== Homo sapiens FOXS1 (Forkhead box protein S1) ==

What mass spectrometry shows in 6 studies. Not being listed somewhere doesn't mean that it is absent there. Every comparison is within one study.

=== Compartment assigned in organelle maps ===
  nucleus | U2OS cells

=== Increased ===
  TGF-β for 48 h (samples labelled tgfb_1ug) vs untreated [primary human kidney proximal tubular epithelial cells (hTECs) expanded in culture]: 1.4× (n=3)
  TGF-β for 48 h (samples labelled tgfb_2ug) vs untreated [primary human kidney proximal tubular epithelial cells (hTECs) expanded in culture]: 1.4× (n=3)

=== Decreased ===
  palbociclib alone (enlarged) vs palbociclib plus Torin1 for 6 days [human RPE1 cells arrested in G1 with palbociclib]: 1.8× (n=3)
  enlarged cells vs contact-inhibited cells, both in palbociclib for 6 days [human RPE1 cells arrested in G1 with palbociclib]: 1.8× (n=3)

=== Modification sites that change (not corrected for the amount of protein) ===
  S138 phosphorylation (O43638): DYRK1B-SFB overexpression (doxycycline, 36 h) vs DYRK1B control line [human RPE1 epithelial cells]: 1.3× higher (n=2)
  S138 phosphorylation (O43638): DYRK1A(WT)-SFB overexpression vs parental [human RPE-1 retinal pigment epithelial cells]: 1.3× lower (n=4)
  S138 phosphorylation (O43638): kinase-dead DYRK1A(K188R)-SFB vs wild-type DYRK1A-SFB overexpression [human RPE-1 retinal pigment epithelial cells]: 1.4× lower (n=4)